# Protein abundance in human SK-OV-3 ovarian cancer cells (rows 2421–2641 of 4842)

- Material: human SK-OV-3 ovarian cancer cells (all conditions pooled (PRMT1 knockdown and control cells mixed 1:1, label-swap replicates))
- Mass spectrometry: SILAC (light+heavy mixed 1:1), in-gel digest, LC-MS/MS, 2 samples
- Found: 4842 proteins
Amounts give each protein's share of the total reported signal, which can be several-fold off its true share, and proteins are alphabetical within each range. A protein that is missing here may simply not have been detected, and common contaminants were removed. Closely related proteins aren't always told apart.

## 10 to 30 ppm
{"gene": "AAMP", "protein_id": "Q13685", "protein": "Angio-associated migratory cell protein"}
{"gene": "ABCF2", "protein_id": "Q9UG63", "protein": "ATP-binding cassette sub-family F member 2"}
{"gene": "ABHD12", "protein_id": "Q8N2K0", "protein": "Lysophosphatidylserine lipase ABHD12"}
{"gene": "ABI2", "protein_id": "Q9NYB9", "protein": "Abl interactor 2"}
{"gene": "ACOX1", "protein_id": "Q15067", "protein": "Peroxisomal acyl-coenzyme A oxidase 1"}
{"gene": "ACYP1", "protein_id": "P07311", "protein": "Acylphosphatase-1"}
{"gene": "ADO", "protein_id": "Q96SZ5", "protein": "2-aminoethanethiol dioxygenase"}
{"gene": "AGRN", "protein_id": "O00468", "protein": "Agrin"}
{"gene": "ALDH16A1", "protein_id": "Q8IZ83", "protein": "Aldehyde dehydrogenase family 16 member A1"}
{"gene": "ARHGAP35", "protein_id": "Q9NRY4", "protein": "Rho GTPase-activating protein 35"}
{"gene": "ARMC10", "protein_id": "Q8N2F6", "protein": "Armadillo repeat-containing protein 10"}
{"gene": "ARSA", "protein_id": "P15289", "protein": "Arylsulfatase A"}
{"gene": "ASMTL", "protein_id": "O95671", "protein": "Probable bifunctional dTTP/UTP pyrophosphatase/methyltransferase protein"}
{"gene": "ATP6V0A1", "protein_id": "Q93050", "protein": "V-type proton ATPase 116 kDa subunit a 1"}
{"gene": "BIRC6", "protein_id": "Q9NR09", "protein": "Dual E2 ubiquitin-conjugating enzyme/E3 ubiquitin-protein ligase BIRC6"}
{"gene": "BLOC1S2", "protein_id": "Q6QNY1", "protein": "Biogenesis of lysosome-related organelles complex 1 subunit 2"}
{"gene": "BST2", "protein_id": "Q10589", "protein": "Bone marrow stromal antigen 2"}
{"gene": "C11orf54", "protein_id": "Q9H0W9", "protein": "Ester hydrolase C11orf54"}
{"gene": "CASP3", "protein_id": "P42574", "protein": "Caspase-3"}
{"gene": "CASP6", "protein_id": "P55212", "protein": "Caspase-6"}
{"gene": "CDC23", "protein_id": "Q9UJX2", "protein": "Cell division cycle protein 23 homolog"}
{"gene": "CDC27", "protein_id": "P30260", "protein": "Cell division cycle protein 27 homolog"}
{"gene": "CDC42BPA", "protein_id": "Q5VT25", "protein": "Serine/threonine-protein kinase MRCK alpha"}
{"gene": "CDC73", "protein_id": "Q6P1J9", "protein": "Parafibromin"}
{"gene": "CDIPT", "protein_id": "O14735", "protein": "CDP-diacylglycerol--inositol 3-phosphatidyltransferase"}
{"gene": "CDK6", "protein_id": "Q00534", "protein": "Cyclin-dependent kinase 6"}
{"gene": "CDKN2C", "protein_id": "P42773", "protein": "Cyclin-dependent kinase 4 inhibitor C"}
{"gene": "CDV3", "protein_id": "Q9UKY7", "protein": "Protein CDV3 homolog"}
{"gene": "CEP290", "protein_id": "O15078", "protein": "Centrosomal protein of 290 kDa"}
{"gene": "CIP2A", "protein_id": "Q8TCG1", "protein": "Protein CIP2A"}
{"gene": "CIT", "protein_id": "O14578", "protein": "Citron Rho-interacting kinase"}
{"gene": "CLASP2", "protein_id": "O75122", "protein": "CLIP-associating protein 2"}
{"gene": "CLCC1", "protein_id": "Q96S66", "protein": "Chloride channel CLIC-like protein 1"}
{"gene": "COG3", "protein_id": "Q96JB2", "protein": "Conserved oligomeric Golgi complex subunit 3"}
{"gene": "COL1A1", "protein_id": "P02452", "protein": "Collagen alpha-1(I) chain"}
{"gene": "COMMD10", "protein_id": "Q9Y6G5", "protein": "COMM domain-containing protein 10"}
{"gene": "COMMD5", "protein_id": "Q9GZQ3", "protein": "COMM domain-containing protein 5"}
{"gene": "COMMD7", "protein_id": "Q86VX2", "protein": "COMM domain-containing protein 7"}
{"gene": "COX5B", "protein_id": "P10606", "protein": "Cytochrome c oxidase subunit 5B, mitochondrial"}
{"gene": "CTDP1", "protein_id": "Q9Y5B0", "protein": "RNA polymerase II subunit A C-terminal domain phosphatase"}
{"gene": "CTNNBL1", "protein_id": "Q8WYA6", "protein": "Beta-catenin-like protein 1"}
{"gene": "CTR9", "protein_id": "Q6PD62", "protein": "RNA polymerase-associated protein CTR9 homolog"}
{"gene": "CUL7", "protein_id": "Q14999", "protein": "Cullin-7"}
{"gene": "CUTA", "protein_id": "O60888", "protein": "Protein CutA"}
{"gene": "CYFIP2", "protein_id": "Q96F07", "protein": "Cytoplasmic FMR1-interacting protein 2"}
{"gene": "DCAKD", "protein_id": "Q8WVC6", "protein": "Dephospho-CoA kinase domain-containing protein"}
{"gene": "DCTD", "protein_id": "P32321", "protein": "Deoxycytidylate deaminase"}
{"gene": "DCUN1D1", "protein_id": "Q96GG9", "protein": "DCN1-like protein 1"}
{"gene": "DHCR7", "protein_id": "Q9UBM7", "protein": "7-dehydrocholesterol reductase"}
{"gene": "DHFR", "protein_id": "P00374", "protein": "Dihydrofolate reductase"}
{"gene": "DOCK1", "protein_id": "Q14185", "protein": "Dedicator of cytokinesis protein 1"}
{"gene": "DOHH", "protein_id": "Q9BU89", "protein": "Deoxyhypusine hydroxylase"}
{"gene": "DRAP1", "protein_id": "Q14919", "protein": "Dr1-associated corepressor"}
{"gene": "DRG2", "protein_id": "P55039", "protein": "Developmentally-regulated GTP-binding protein 2"}
{"gene": "DYNLT1", "protein_id": "P63172", "protein": "Dynein light chain Tctex-type 1"}
{"gene": "ECI2", "protein_id": "O75521", "protein": "Enoyl-CoA delta isomerase 2"}
{"gene": "ELMO2", "protein_id": "Q96JJ3", "protein": "Engulfment and cell motility protein 2"}
{"gene": "EMC2", "protein_id": "Q15006", "protein": "ER membrane protein complex subunit 2"}
{"gene": "EOGT", "protein_id": "Q5NDL2", "protein": "EGF domain-specific O-linked N-acetylglucosamine transferase"}
{"gene": "EPHB2", "protein_id": "P29323", "protein": "Ephrin type-B receptor 2"}
{"gene": "EPPK1", "protein_id": "P58107", "protein": "Epiplakin"}
{"gene": "EPS15L1", "protein_id": "Q9UBC2", "protein": "Epidermal growth factor receptor substrate 15-like 1"}
{"gene": "ESPN", "protein_id": "B1AK53", "protein": "Espin"}
{"gene": "EXOC6B", "protein_id": "Q9Y2D4", "protein": "Exocyst complex component 6B"}
{"gene": "FOXK1", "protein_id": "P85037", "protein": "Forkhead box protein K1"}
{"gene": "FRG1", "protein_id": "Q14331", "protein": "Protein FRG1"}
{"gene": "FUT8", "protein_id": "Q9BYC5", "protein": "Alpha-(1,6)-fucosyltransferase"}
{"gene": "GBA1", "protein_id": "P04062", "protein": "Lysosomal acid glucosylceramidase"}
{"gene": "GEMIN4", "protein_id": "P57678", "protein": "Gem-associated protein 4"}
{"gene": "GET4", "protein_id": "Q7L5D6", "protein": "Golgi to ER traffic protein 4 homolog"}
{"gene": "GFM1", "protein_id": "Q96RP9", "protein": "Elongation factor G, mitochondrial"}
{"gene": "GIT1", "protein_id": "Q9Y2X7", "protein": "ARF GTPase-activating protein GIT1"}
{"gene": "GMPPA", "protein_id": "Q96IJ6", "protein": "Mannose-1-phosphate guanylyltransferase regulatory subunit alpha"}
{"gene": "GOLGA5", "protein_id": "Q8TBA6", "protein": "Golgin subfamily A member 5"}
{"gene": "GOLGA7", "protein_id": "Q7Z5G4", "protein": "Golgin subfamily A member 7"}
{"gene": "GOSR2", "protein_id": "O14653", "protein": "Golgi SNAP receptor complex member 2"}
{"gene": "GTF2E1", "protein_id": "P29083", "protein": "General transcription factor IIE subunit 1"}
{"gene": "GTF3C5", "protein_id": "Q9Y5Q8", "protein": "General transcription factor 3C polypeptide 5"}
{"gene": "GTPBP1", "protein_id": "O00178", "protein": "GTP-binding protein 1"}
{"gene": "HDAC6", "protein_id": "Q9UBN7", "protein": "Protein deacetylase HDAC6"}
{"gene": "HMBS", "protein_id": "P08397", "protein": "Porphobilinogen deaminase"}
{"gene": "IER3IP1", "protein_id": "Q9Y5U9", "protein": "Immediate early response 3-interacting protein 1"}
{"gene": "IFT25", "protein_id": "Q9Y547", "protein": "Intraflagellar transport protein 25 homolog"}
{"gene": "ITGA5", "protein_id": "P08648", "protein": "Integrin alpha-5"}
{"gene": "KIAA2013", "protein_id": "Q8IYS2", "protein": "Uncharacterized protein KIAA2013"}
{"gene": "KIF4A", "protein_id": "O95239", "protein": "Chromosome-associated kinesin KIF4A"}
{"gene": "KRAS", "protein_id": "P01116", "protein": "GTPase KRas"}
{"gene": "KRR1", "protein_id": "Q13601", "protein": "KRR1 small subunit processome component homolog"}
{"gene": "LACTB2", "protein_id": "Q53H82", "protein": "Endoribonuclease LACTB2"}
{"gene": "LAMB3", "protein_id": "Q13751", "protein": "Laminin subunit beta-3"}
{"gene": "LARS2", "protein_id": "Q15031", "protein": "Leucine--tRNA ligase, mitochondrial"}
{"gene": "LCMT1", "protein_id": "Q9UIC8", "protein": "Leucine carboxyl methyltransferase 1"}
{"gene": "LDLR", "protein_id": "P01130", "protein": "Low-density lipoprotein receptor"}
{"gene": "LHPP", "protein_id": "Q9H008", "protein": "Phospholysine phosphohistidine inorganic pyrophosphate phosphatase"}
{"gene": "LSM2", "protein_id": "Q9Y333", "protein": "U6 snRNA-associated Sm-like protein LSm2"}
{"gene": "MCAT", "protein_id": "Q8IVS2", "protein": "Malonyl-CoA-acyl carrier protein transacylase, mitochondrial"}
{"gene": "MECP2", "protein_id": "P51608", "protein": "Methyl-CpG-binding protein 2"}
{"gene": "MED14", "protein_id": "O60244", "protein": "Mediator of RNA polymerase II transcription subunit 14"}
{"gene": "MED20", "protein_id": "Q9H944", "protein": "Mediator of RNA polymerase II transcription subunit 20"}
{"gene": "METTL1", "protein_id": "Q9UBP6", "protein": "tRNA (guanine-N(7)-)-methyltransferase"}
{"gene": "MIA3", "protein_id": "Q5JRA6", "protein": "Transport and Golgi organization protein 1 homolog"}
{"gene": "MICAL1", "protein_id": "Q8TDZ2", "protein": "[F-actin]-monooxygenase MICAL1"}
{"gene": "MIEN1", "protein_id": "Q9BRT3", "protein": "Migration and invasion enhancer 1"}
{"gene": "MISP", "protein_id": "Q8IVT2", "protein": "Mitotic interactor and substrate of PLK1"}
{"gene": "MMS19", "protein_id": "Q96T76", "protein": "MMS19 nucleotide excision repair protein homolog"}
{"gene": "MMUT", "protein_id": "P22033", "protein": "Methylmalonyl-CoA mutase, mitochondrial"}
{"gene": "MOB3A", "protein_id": "Q96BX8", "protein": "MOB kinase activator 3A"}
{"gene": "MOCS2", "protein_id": "O96007", "protein": "Molybdopterin synthase catalytic subunit"}
{"gene": "MPDU1", "protein_id": "O75352", "protein": "Mannose-P-dolichol utilization defect 1 protein"}
{"gene": "MPST", "protein_id": "P25325", "protein": "3-mercaptopyruvate sulfurtransferase"}
{"gene": "MRC2", "protein_id": "Q9UBG0", "protein": "C-type mannose receptor 2"}
{"gene": "MRPL17", "protein_id": "Q9NRX2", "protein": "Large ribosomal subunit protein bL17m"}
{"gene": "MRPL41", "protein_id": "Q8IXM3", "protein": "Large ribosomal subunit protein mL41"}
{"gene": "MRPL53", "protein_id": "Q96EL3", "protein": "Large ribosomal subunit protein mL53"}
{"gene": "MRPS26", "protein_id": "Q9BYN8", "protein": "Small ribosomal subunit protein mS26"}
{"gene": "MRPS34", "protein_id": "P82930", "protein": "Small ribosomal subunit protein mS34"}
{"gene": "MSMO1", "protein_id": "Q15800", "protein": "Methylsterol monooxygenase 1"}
{"gene": "MTX1", "protein_id": "Q13505", "protein": "Metaxin-1"}
{"gene": "NAA25", "protein_id": "Q14CX7", "protein": "N-alpha-acetyltransferase 25, NatB auxiliary subunit"}
{"gene": "NAGA", "protein_id": "P17050", "protein": "Alpha-N-acetylgalactosaminidase"}
{"gene": "NDUFA10", "protein_id": "O95299", "protein": "NADH dehydrogenase [ubiquinone] 1 alpha subcomplex subunit 10, mitochondrial"}
{"gene": "NDUFA5", "protein_id": "Q16718", "protein": "NADH dehydrogenase [ubiquinone] 1 alpha subcomplex subunit 5"}
{"gene": "NDUFB3", "protein_id": "O43676", "protein": "NADH dehydrogenase [ubiquinone] 1 beta subcomplex subunit 3"}
{"gene": "NELFA", "protein_id": "Q9H3P2", "protein": "Negative elongation factor A"}
{"gene": "NIT1", "protein_id": "Q86X76", "protein": "Deaminated glutathione amidase"}
{"gene": "NOL11", "protein_id": "Q9H8H0", "protein": "Nucleolar protein 11"}
{"gene": "NOL6", "protein_id": "Q9H6R4", "protein": "Nucleolar protein 6"}
{"gene": "NPC2", "protein_id": "P61916", "protein": "NPC intracellular cholesterol transporter 2"}
{"gene": "NTMT1", "protein_id": "Q9BV86", "protein": "N-terminal Xaa-Pro-Lys N-methyltransferase 1"}
{"gene": "NUBP2", "protein_id": "Q9Y5Y2", "protein": "Cytosolic Fe-S cluster assembly factor NUBP2"}
{"gene": "NUCKS1", "protein_id": "Q9H1E3", "protein": "Nuclear ubiquitous casein and cyclin-dependent kinase substrate 1"}
{"gene": "NUFIP2", "protein_id": "Q7Z417", "protein": "FMR1-interacting protein NUFIP2"}
{"gene": "NUP62", "protein_id": "P37198", "protein": "Nuclear pore glycoprotein p62"}
{"gene": "OXCT1", "protein_id": "P55809", "protein": "Succinyl-CoA:3-ketoacid coenzyme A transferase 1, mitochondrial"}
{"gene": "PANK4", "protein_id": "Q9NVE7", "protein": "4'-phosphopantetheine phosphatase"}
{"gene": "PARN", "protein_id": "O95453", "protein": "Poly(A)-specific ribonuclease PARN"}
{"gene": "PBDC1", "protein_id": "Q9BVG4", "protein": "Protein PBDC1"}
{"gene": "PDE12", "protein_id": "Q6L8Q7", "protein": "2',5'-phosphodiesterase 12"}
{"gene": "PDLIM1", "protein_id": "O00151", "protein": "PDZ and LIM domain protein 1"}
{"gene": "PGM2L1", "protein_id": "Q6PCE3", "protein": "Glucose 1,6-bisphosphate synthase"}
{"gene": "PHF6", "protein_id": "Q8IWS0", "protein": "PHD finger protein 6"}
{"gene": "PHKA1", "protein_id": "P46020", "protein": "Phosphorylase b kinase regulatory subunit alpha, skeletal muscle isoform"}
{"gene": "PIEZO1", "protein_id": "Q92508", "protein": "Piezo-type mechanosensitive ion channel component 1"}
{"gene": "PIK3C3", "protein_id": "Q8NEB9", "protein": "Phosphatidylinositol 3-kinase catalytic subunit type 3"}
{"gene": "PITPNM1", "protein_id": "O00562", "protein": "Membrane-associated phosphatidylinositol transfer protein 1"}
{"gene": "PKD2", "protein_id": "Q13563", "protein": "Polycystin-2"}
{"gene": "PLAA", "protein_id": "Q9Y263", "protein": "Phospholipase A-2-activating protein"}
{"gene": "PLD3", "protein_id": "Q8IV08", "protein": "5'-3' exonuclease PLD3"}
{"gene": "POLR2C", "protein_id": "P19387", "protein": "DNA-directed RNA polymerase II subunit RPB3"}
{"gene": "POP1", "protein_id": "Q99575", "protein": "Ribonucleases P/MRP protein subunit POP1"}
{"gene": "PPAT", "protein_id": "Q06203", "protein": "Amidophosphoribosyltransferase"}
{"gene": "PPM1B", "protein_id": "O75688", "protein": "Protein phosphatase 1B"}
{"gene": "PPP4R1", "protein_id": "Q8TF05", "protein": "Serine/threonine-protein phosphatase 4 regulatory subunit 1"}
{"gene": "PPWD1", "protein_id": "Q96BP3", "protein": "Peptidylprolyl isomerase domain and WD repeat-containing protein 1"}
{"gene": "PRMT3", "protein_id": "O60678", "protein": "Protein arginine N-methyltransferase 3"}
{"gene": "PRNP", "protein_id": "P04156", "protein": "Major prion protein"}
{"gene": "PRXL2A", "protein_id": "Q9BRX8", "protein": "Peroxiredoxin-like 2A"}
{"gene": "PSPH", "protein_id": "P78330", "protein": "Phosphoserine phosphatase"}
{"gene": "PTRH2", "protein_id": "Q9Y3E5", "protein": "Peptidyl-tRNA hydrolase 2, mitochondrial"}
{"gene": "PTRHD1", "protein_id": "Q6GMV3", "protein": "Putative peptidyl-tRNA hydrolase PTRHD1"}
{"gene": "PWP2", "protein_id": "Q15269", "protein": "Periodic tryptophan protein 2 homolog"}
{"gene": "RAD51", "protein_id": "Q06609", "protein": "DNA repair protein RAD51 homolog 1"}
{"gene": "RAE1", "protein_id": "P78406", "protein": "mRNA export factor RAE1"}
{"gene": "RB1", "protein_id": "P06400", "protein": "Retinoblastoma-associated protein"}
{"gene": "RBM10", "protein_id": "P98175", "protein": "RNA-binding protein 10"}
{"gene": "RBMS2", "protein_id": "Q15434", "protein": "RNA-binding motif, single-stranded-interacting protein 2"}
{"gene": "RCL1", "protein_id": "Q9Y2P8", "protein": "RNA 3'-terminal phosphate cyclase-like protein"}
{"gene": "RDH14", "protein_id": "Q9HBH5", "protein": "Retinol dehydrogenase 14"}
{"gene": "REEP3", "protein_id": "Q6NUK4", "protein": "Receptor expression-enhancing protein 3"}
{"gene": "RIPK2", "protein_id": "O43353", "protein": "Receptor-interacting serine/threonine-protein kinase 2"}
{"gene": "RMDN3", "protein_id": "Q96TC7", "protein": "Regulator of microtubule dynamics protein 3"}
{"gene": "RNF20", "protein_id": "Q5VTR2", "protein": "E3 ubiquitin-protein ligase BRE1A"}
{"gene": "RNMT", "protein_id": "O43148", "protein": "mRNA cap guanine-N(7) methyltransferase"}
{"gene": "RRP1B", "protein_id": "Q14684", "protein": "Ribosomal RNA processing protein 1 homolog B"}
{"gene": "RTCA", "protein_id": "O00442", "protein": "RNA 3'-terminal phosphate cyclase"}
{"gene": "SEC61G", "protein_id": "P60059", "protein": "Protein transport protein Sec61 subunit gamma"}
{"gene": "SELENOO", "protein_id": "Q9BVL4", "protein": "Protein adenylyltransferase SelO, mitochondrial"}
{"gene": "SLC39A7", "protein_id": "Q92504", "protein": "Zinc transporter SLC39A7"}
{"gene": "SLC7A11", "protein_id": "Q9UPY5", "protein": "Cystine/glutamate transporter"}
{"gene": "SLFN11", "protein_id": "Q7Z7L1", "protein": "Schlafen family member 11"}
{"gene": "SMAD2", "protein_id": "Q15796", "protein": "Mothers against decapentaplegic homolog 2"}
{"gene": "SNAP29", "protein_id": "O95721", "protein": "Synaptosomal-associated protein 29"}
{"gene": "SNTB2", "protein_id": "Q13425", "protein": "Beta-2-syntrophin"}
{"gene": "SRP19", "protein_id": "P09132", "protein": "Signal recognition particle 19 kDa protein"}
{"gene": "SRPK1", "protein_id": "Q96SB4", "protein": "SRSF protein kinase 1"}
{"gene": "SRXN1", "protein_id": "Q9BYN0", "protein": "Sulfiredoxin-1"}
{"gene": "STAG1", "protein_id": "Q8WVM7", "protein": "Cohesin subunit SA-1"}
{"gene": "STAM2", "protein_id": "O75886", "protein": "Signal transducing adapter molecule 2"}
{"gene": "STAT6", "protein_id": "P42226", "protein": "Signal transducer and activator of transcription 6"}
{"gene": "STK39", "protein_id": "Q9UEW8", "protein": "STE20/SPS1-related proline-alanine-rich protein kinase"}
{"gene": "STRIP1", "protein_id": "Q5VSL9", "protein": "Striatin-interacting protein 1"}
{"gene": "STX8", "protein_id": "Q9UNK0", "protein": "Syntaxin-8"}
{"gene": "SUMF2", "protein_id": "Q8NBJ7", "protein": "Inactive C-alpha-formylglycine-generating enzyme 2"}
{"gene": "SYNJ2", "protein_id": "O15056", "protein": "Synaptojanin-2"}
{"gene": "SYPL1", "protein_id": "Q16563", "protein": "Synaptophysin-like protein 1"}
{"gene": "TANC1", "protein_id": "Q9C0D5", "protein": "Protein TANC1"}
{"gene": "TATDN1", "protein_id": "Q6P1N9", "protein": "Deoxyribonuclease TATDN1"}
{"gene": "TAX1BP3", "protein_id": "O14907", "protein": "Tax1-binding protein 3"}
{"gene": "TCF25", "protein_id": "Q9BQ70", "protein": "Ribosome quality control complex subunit TCF25"}
{"gene": "TCIRG1", "protein_id": "Q13488", "protein": "V-type proton ATPase 116 kDa subunit a 3"}
{"gene": "TEX10", "protein_id": "Q9NXF1", "protein": "Testis-expressed protein 10"}
{"gene": "THBD", "protein_id": "P07204", "protein": "Thrombomodulin"}
{"gene": "THOC6", "protein_id": "Q86W42", "protein": "THO complex subunit 6"}
{"gene": "TIA1", "protein_id": "P31483", "protein": "Cytotoxic granule associated RNA binding protein TIA1"}
{"gene": "TIMM21", "protein_id": "Q9BVV7", "protein": "Mitochondrial import inner membrane translocase subunit Tim21"}
{"gene": "TMEM126A", "protein_id": "Q9H061", "protein": "Transmembrane protein 126A"}
{"gene": "TMTC3", "protein_id": "Q6ZXV5", "protein": "Protein O-mannosyl-transferase TMTC3"}
{"gene": "TRIP11", "protein_id": "Q15643", "protein": "Thyroid receptor-interacting protein 11"}
{"gene": "TTC1", "protein_id": "Q99614", "protein": "Tetratricopeptide repeat protein 1"}
{"gene": "TUBGCP3", "protein_id": "Q96CW5", "protein": "Gamma-tubulin complex component 3"}
{"gene": "UBE4B", "protein_id": "O95155", "protein": "Ubiquitin conjugation factor E4 B"}
{"gene": "UROD", "protein_id": "P06132", "protein": "Uroporphyrinogen decarboxylase"}
{"gene": "USP15", "protein_id": "Q9Y4E8", "protein": "Ubiquitin carboxyl-terminal hydrolase 15"}
{"gene": "USP8", "protein_id": "P40818", "protein": "Ubiquitin carboxyl-terminal hydrolase 8"}
{"gene": "VCPIP1", "protein_id": "Q96JH7", "protein": "Deubiquitinating protein VCPIP1"}
{"gene": "VPS33A", "protein_id": "Q96AX1", "protein": "Vacuolar protein sorting-associated protein 33A"}
{"gene": "VPS45", "protein_id": "Q9NRW7", "protein": "Vacuolar protein sorting-associated protein 45"}
{"gene": "WDR36", "protein_id": "Q8NI36", "protein": "WD repeat-containing protein 36"}
{"gene": "YIF1A", "protein_id": "O95070", "protein": "Protein YIF1A"}
{"gene": "YIPF4", "protein_id": "Q9BSR8", "protein": "Protein YIPF4"}
{"gene": "ZFPL1", "protein_id": "O95159", "protein": "Zinc finger protein-like 1"}